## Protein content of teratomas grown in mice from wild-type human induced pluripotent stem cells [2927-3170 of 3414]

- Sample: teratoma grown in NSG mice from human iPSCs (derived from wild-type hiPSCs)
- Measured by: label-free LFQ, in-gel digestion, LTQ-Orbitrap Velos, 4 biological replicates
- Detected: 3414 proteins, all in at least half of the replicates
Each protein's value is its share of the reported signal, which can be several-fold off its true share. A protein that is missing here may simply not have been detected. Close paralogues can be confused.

gene	description	abundance (ppm)	seen in
PRPF3	U4/U6 small nuclear ribonucleoprotein Prp3	15	4/4
NEDD4L	E3 ubiquitin-protein ligase NEDD4-like	15	4/4
VPS16	Vacuolar protein sorting-associated protein 16 homolog	15	3/4
ANKRD28	Serine/threonine-protein phosphatase 6 regulatory ankyrin repeat subunit A	15	3/4
TSC2	Tuberin	15	3/4
LTBP1	Latent-transforming growth factor beta-binding protein 1	15	3/4
SRGAP3	SLIT-ROBO Rho GTPase-activating protein 3	15	4/4
MED17	Mediator of RNA polymerase II transcription subunit 17	15	3/4
ARFGAP2	ADP-ribosylation factor GTPase-activating protein 2	15	2/4
SMAD4	Mothers against decapentaplegic homolog 4	15	2/4
DDX27	Probable ATP-dependent RNA helicase DDX27	15	4/4
AHCYL1	S-adenosylhomocysteine hydrolase-like protein 1	15	4/4
NCLN	BOS complex subunit NCLN	15	2/4
NUDCD1	NudC domain-containing protein 1	15	3/4
SLC12A7	Solute carrier family 12 member 7	15	2/4
RNF114	E3 ubiquitin-protein ligase RNF114	15	3/4
SLC4A1AP	Kanadaptin	15	3/4
AFG3L2	Mitochondrial inner membrane m-AAA protease component AFG3L2	15	3/4
CEP41	Centrosomal protein of 41 kDa	15	3/4
BPGM	Bisphosphoglycerate mutase	15	2/4
TCOF1	Treacle protein	15	4/4
STRBP	Spermatid perinuclear RNA-binding protein	15	2/4
PTGES2	Prostaglandin E synthase 2	15	2/4
MINPP1	Multiple inositol polyphosphate phosphatase 1	15	2/4
FAM120A	Constitutive coactivator of PPAR-gamma-like protein 1	15	4/4
EPHB4	Ephrin type-B receptor 4	15	4/4
TMX2	Thioredoxin-related transmembrane protein 2	15	3/4
CAND2	Cullin-associated NEDD8-dissociated protein 2	15	4/4
PSME3IP1	PSME3-interacting protein	15	2/4
COL15A1	Collagen alpha-1(XV) chain	15	3/4
OPLAH	5-oxoprolinase	15	3/4
PHAX	Phosphorylated adapter RNA export protein	15	4/4
DGUOK	Deoxyguanosine kinase, mitochondrial	15	2/4
S100A13	Protein S100-A13	15	2/4
CCDC102A	Coiled-coil domain-containing protein 102A	15	2/4
ZC3H11A	Zinc finger CCCH domain-containing protein 11A	15	4/4
ENPP1	Ectonucleotide pyrophosphatase/phosphodiesterase family member 1	14	2/4
KIF21A	Kinesin-like protein KIF21A	14	3/4
COL11A2	Collagen alpha-2(XI) chain	14	3/4
TENM4	Teneurin-4	14	3/4
FBXO2	F-box only protein 2	14	2/4
SHPK	Sedoheptulokinase	14	2/4
METTL3	N(6)-adenosine-methyltransferase catalytic subunit METTL3	14	2/4
DHX38	Pre-mRNA-splicing factor ATP-dependent RNA helicase PRP16	14	3/4
ROCK1	Rho-associated protein kinase 1	14	4/4
PIK3R4	Phosphoinositide 3-kinase regulatory subunit 4	14	4/4
TMEM126A	Transmembrane protein 126A	14	2/4
TMEM165	Putative divalent cation/proton antiporter TMEM165	14	3/4
CD248	Endosialin	14	3/4
SPAG9	C-Jun-amino-terminal kinase-interacting protein 4	14	3/4
NEK7	Serine/threonine-protein kinase Nek7	14	2/4
NOLC1	Nucleolar and coiled-body phosphoprotein 1	14	3/4
SGCD	Delta-sarcoglycan	14	3/4
RAB3D	Ras-related protein Rab-3D	14	2/4
MAP2K1	Dual specificity mitogen-activated protein kinase kinase 1	14	2/4
RABAC1	Prenylated Rab acceptor protein 1	14	2/4
HBS1L	HBS1-like protein	14	3/4
INTS14	Integrator complex subunit 14	14	2/4
APAF1	Apoptotic protease-activating factor 1	14	3/4
LAMTOR5	Ragulator complex protein LAMTOR5	14	3/4
NOSIP	Nitric oxide synthase-interacting protein	14	2/4
ASPSCR1	Tether containing UBX domain for GLUT4	14	4/4
NR2F1	COUP transcription factor 1	14	3/4
RBBP5	Retinoblastoma-binding protein 5	14	2/4
PELO	Protein pelota homolog	14	3/4
ZC3H18	Zinc finger CCCH domain-containing protein 18	14	4/4
GOLT1B	Vesicle transport protein GOT1B	14	2/4
ATM	Serine-protein kinase ATM	14	4/4
CPSF3	Cleavage and polyadenylation specificity factor subunit 3	14	2/4
HOOK3	Protein Hook homolog 3	14	2/4
TAF6	Transcription initiation factor TFIID subunit 6	14	4/4
CSNK1D/CSNK1E	Casein kinase I isoform delta	14	2/4
VPS26B	Vacuolar protein sorting-associated protein 26B	14	2/4
PLCB3	1-phosphatidylinositol 4,5-bisphosphate phosphodiesterase beta-3	14	3/4
ZNF362	Zinc finger protein 362	14	2/4
YIF1B	Protein YIF1B	13	2/4
EFL1	Elongation factor-like GTPase 1	13	4/4
RASSF2	Ras association domain-containing protein 2	13	3/4
EFEMP2	EGF-containing fibulin-like extracellular matrix protein 2	13	2/4
DNAJC17	DnaJ homolog subfamily C member 17	13	3/4
CROCC	Rootletin	13	4/4
HMGA2	High mobility group protein HMGI-C	13	3/4
ZMPSTE24	CAAX prenyl protease 1 homolog	13	3/4
DTD1	D-aminoacyl-tRNA deacylase 1	13	2/4
RPL7L1	Ribosomal protein uL30-like	13	2/4
ZMYM2	Zinc finger MYM-type protein 2	13	3/4
MYO9B	Unconventional myosin-IXb	13	4/4
UBE2G1	Ubiquitin-conjugating enzyme E2 G1	13	2/4
DCUN1D5	DCN1-like protein 5	13	2/4
YEATS4	YEATS domain-containing protein 4	13	2/4
MARK3	MAP/microtubule affinity-regulating kinase 3	13	2/4
PTPRD	Receptor-type tyrosine-protein phosphatase delta	13	3/4
NSMCE1	Non-structural maintenance of chromosomes element 1 homolog	13	2/4
KIF4A	Chromosome-associated kinesin KIF4A	13	3/4
PCBP3	Poly(rC)-binding protein 3	13	2/4
NPL	N-acetylneuraminate lyase	13	2/4
EEFSEC	Selenocysteine-specific elongation factor	13	4/4
RDH10	Retinol dehydrogenase 10	13	2/4
ARFIP1	Arfaptin-1	13	2/4
NAA25	N-alpha-acetyltransferase 25, NatB auxiliary subunit	13	2/4
DHX29	ATP-dependent RNA helicase DHX29	13	4/4
MDN1	Midasin	13	3/4
LIG1	DNA ligase 1	13	4/4
GSDME	Gasdermin-E	13	2/4
MRPL18	Large ribosomal subunit protein uL18m	13	3/4
CHMP4A	Charged multivesicular body protein 4a	13	2/4
MRPL55	Large ribosomal subunit protein mL55	13	2/4
NT5DC2	5'-nucleotidase domain-containing protein 2	13	2/4
FMR1	Fragile X messenger ribonucleoprotein 1	13	4/4
SMARCAD1	SWI/SNF-related matrix-associated actin-dependent regulator of chromatin subfamily A containing DEAD/H box 1	13	3/4
MOCS2	Molybdopterin synthase catalytic subunit	13	3/4
MCAT	Malonyl-CoA-acyl carrier protein transacylase, mitochondrial	13	3/4
ATAT1	Alpha-tubulin N-acetyltransferase 1	13	2/4
ZW10	Centromere/kinetochore protein zw10 homolog	13	2/4
NUP58	Nucleoporin p58/p45	13	2/4
ORC4	Origin recognition complex subunit 4	13	2/4
VPS37B	Vacuolar protein sorting-associated protein 37B	13	3/4
TRIM24	Transcription intermediary factor 1-alpha	13	4/4
GYG1	Glycogenin-1	13	2/4
ATP11C	Phospholipid-transporting ATPase IG	13	3/4
HTT	Huntingtin	13	4/4
EPS15	Epidermal growth factor receptor substrate 15	13	4/4
GDPD1	Lysophospholipase D GDPD1	13	2/4
DCAF1	DDB1- and CUL4-associated factor 1	13	4/4
NMT1	Glycylpeptide N-tetradecanoyltransferase 1	12	2/4
GULP1	PTB domain-containing engulfment adapter protein 1	12	3/4
PARD3	Partitioning defective 3 homolog	12	3/4
RUSF1	RUS family member 1	12	2/4
CAPN6	Calpain-6	12	2/4
COQ5	2-methoxy-6-polyprenyl-1,4-benzoquinol methylase, mitochondrial	12	3/4
TTI1	TELO2-interacting protein 1 homolog	12	3/4
GIPC1	PDZ domain-containing protein GIPC1	12	2/4
HLA-B	HLA class I histocompatibility antigen, B alpha chain	12	2/4
RAB23	Ras-related protein Rab-23	12	2/4
SNAP29	Synaptosomal-associated protein 29	12	4/4
EPYC	Epiphycan	12	2/4
KLC4	Kinesin light chain 4	12	2/4
ROR2	Tyrosine-protein kinase transmembrane receptor ROR2	12	3/4
NCK1	SH2/SH3 adapter protein NCK1	12	3/4
BRD4	Bromodomain-containing protein 4	12	3/4
SETD3	Actin-histidine N-methyltransferase	12	2/4
CNOT3	CCR4-NOT transcription complex subunit 3	12	2/4
RNF213	E3 ubiquitin-protein ligase RNF213	12	3/4
TNS3	Tensin-3	12	2/4
CDS2	Phosphatidate cytidylyltransferase 2	12	2/4
PUM1	Pumilio homolog 1	12	3/4
SACM1L	Phosphatidylinositol-3-phosphatase SAC1	12	2/4
XXYLT1	Xyloside xylosyltransferase 1	12	2/4
BNIP1	Vesicle transport protein SEC20	12	2/4
NDUFB8	NADH dehydrogenase [ubiquinone] 1 beta subcomplex subunit 8, mitochondrial	12	2/4
NECTIN2	Nectin-2	12	2/4
ARHGEF40	Rho guanine nucleotide exchange factor 40	12	4/4
KIF1A	Kinesin-like protein KIF1A	12	4/4
FOCAD	Focadhesin	12	4/4
GSK3A	Glycogen synthase kinase-3 alpha	12	2/4
PDGFRA	Platelet-derived growth factor receptor alpha	12	3/4
SCYL2	SCY1-like protein 2	12	2/4
C1orf198	Uncharacterized protein C1orf198	12	3/4
APPL2	DCC-interacting protein 13-beta	12	3/4
PAAF1	Proteasomal ATPase-associated factor 1	12	2/4
BOP1	Ribosome biogenesis protein BOP1	12	2/4
EXOSC9	Exosome complex component RRP45	11	2/4
SLC12A2	Solute carrier family 12 member 2	11	4/4
HGFAC	Hepatocyte growth factor activator serine protease	11	3/4
DACH1	Dachshund homolog 1	11	2/4
DCD	Dermcidin	11	2/4
IMPACT	Protein IMPACT	11	2/4
NBEA	Neurobeachin	11	3/4
ARFGEF1	Brefeldin A-inhibited guanine nucleotide-exchange protein 1	11	3/4
RBM28	RNA-binding protein 28	11	4/4
CYP51A1	Lanosterol 14-alpha demethylase	11	2/4
TRIM25	E3 ubiquitin/ISG15 ligase TRIM25	11	4/4
SRP19	Signal recognition particle 19 kDa protein	11	2/4
EXOC7	Exocyst complex component 7	11	3/4
CHCHD6	MICOS complex subunit MIC25	11	3/4
PRRC2C	Protein PRRC2C	11	3/4
RANBP6	Ran-binding protein 6	11	4/4
NCAPH	Condensin complex subunit 2	11	3/4
MCMBP	Mini-chromosome maintenance complex-binding protein	11	2/4
SNX4	Sorting nexin-4	11	2/4
COL4A1	Collagen alpha-1(IV) chain	11	2/4
RNF214	RING finger protein 214	11	4/4
LYAR	Cell growth-regulating nucleolar protein	11	3/4
GTF3C2	General transcription factor 3C polypeptide 2	11	4/4
ASH2L	Set1/Ash2 histone methyltransferase complex subunit ASH2	11	2/4
RBM27	RNA-binding protein 27	11	3/4
PPP6R3	Serine/threonine-protein phosphatase 6 regulatory subunit 3	11	3/4
NPTN	Neuroplastin	11	2/4
SRPRA	Signal recognition particle receptor subunit alpha	11	2/4
CWC15	Spliceosome-associated protein CWC15 homolog	11	2/4
ARID2	AT-rich interactive domain-containing protein 2	11	3/4
L3HYPDH	Trans-3-hydroxy-L-proline dehydratase	11	2/4
IDH3B	Isocitrate dehydrogenase [NAD] subunit beta, mitochondrial	11	2/4
PXN	Paxillin	11	3/4
COL9A1	Collagen alpha-1(IX) chain	11	2/4
CDC34	Ubiquitin-conjugating enzyme E2 R1	11	2/4
HSPA13	Heat shock 70 kDa protein 13	11	2/4
PGAP1	GPI inositol-deacylase	11	4/4
CLINT1	Clathrin interactor 1	11	4/4
HIF1AN	Hypoxia-inducible factor 1-alpha inhibitor	11	2/4
SEC14L2	SEC14-like protein 2	11	2/4
PODXL	Podocalyxin	11	2/4
POLR3A	DNA-directed RNA polymerase III subunit RPC1	11	3/4
MRPL38	Large ribosomal subunit protein mL38	11	2/4
BCL10	B-cell lymphoma/leukemia 10	11	2/4
PDK1	[Pyruvate dehydrogenase (acetyl-transferring)] kinase isozyme 1, mitochondrial	11	2/4
MPRIP	Myosin phosphatase Rho-interacting protein	10	2/4
WDR54	WD repeat-containing protein 54	10	2/4
SMC6	Structural maintenance of chromosomes protein 6	10	2/4
PEG10	Retrotransposon-derived protein PEG10	10	2/4
GPC3	Glypican-3	10	4/4
RMDN3	Regulator of microtubule dynamics protein 3	10	3/4
EXOC1	Exocyst complex component 1	10	2/4
MRPL17	Large ribosomal subunit protein bL17m	10	2/4
TRPT1	tRNA 2'-phosphotransferase 1	10	2/4
THBS4	Thrombospondin-4	10	2/4
RPP30	Ribonuclease P protein subunit p30	10	2/4
KIF11	Kinesin-like protein KIF11	10	3/4
ASB9	Ankyrin repeat and SOCS box protein 9	10	2/4
SEC61A1/SEC61A2	Protein transport protein Sec61 subunit alpha isoform 1	10	2/4
LRRC41	Leucine-rich repeat-containing protein 41	9.9	2/4
NECAP2	Adaptin ear-binding coat-associated protein 2	9.9	2/4
PACS1	Phosphofurin acidic cluster sorting protein 1	9.9	2/4
DPP7	Dipeptidyl peptidase 2	9.9	3/4
UBE2Z	Ubiquitin-conjugating enzyme E2 Z	9.9	2/4
PPAT	Amidophosphoribosyltransferase	9.8	2/4
THBS2	Thrombospondin-2	9.8	2/4
MRPL45	Large ribosomal subunit protein mL45	9.8	2/4
SERPINE2	Glia-derived nexin	9.8	2/4
XIAP	E3 ubiquitin-protein ligase XIAP	9.8	2/4
DHRS7B	Dehydrogenase/reductase SDR family member 7B	9.8	3/4
CPT2	Carnitine O-palmitoyltransferase 2, mitochondrial	9.7	2/4
CWC22	Pre-mRNA-splicing factor CWC22 homolog	9.7	4/4
CHD2	Chromodomain-helicase-DNA-binding protein 2	9.7	3/4
RAB3A	Ras-related protein Rab-3A	9.6	3/4
SPR	Sepiapterin reductase	9.6	2/4
ATRX	Transcriptional regulator ATRX	9.6	4/4
SYNPO	Synaptopodin	9.6	2/4
OBSL1	Obscurin-like protein 1	9.6	3/4
LSAMP	Limbic system-associated membrane protein	9.5	3/4
NOL6	Nucleolar protein 6	9.5	2/4
PDHX	Pyruvate dehydrogenase protein X component, mitochondrial	9.5	3/4
STRN4	Striatin-4	9.5	2/4
GFM1	Elongation factor G, mitochondrial	9.4	2/4